Title: Kryptolebias marmoratus XP_017275086.1 cytochrome b-c1 complex subunit Rieske, mitochondrial

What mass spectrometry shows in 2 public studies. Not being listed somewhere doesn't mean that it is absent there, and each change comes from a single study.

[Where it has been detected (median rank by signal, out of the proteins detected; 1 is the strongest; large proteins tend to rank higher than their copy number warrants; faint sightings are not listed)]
• forebrain	#210 of 1200 (1 study)
• brain	#280 of 810 (1 study)
• liver	#310 of 800 (1 study)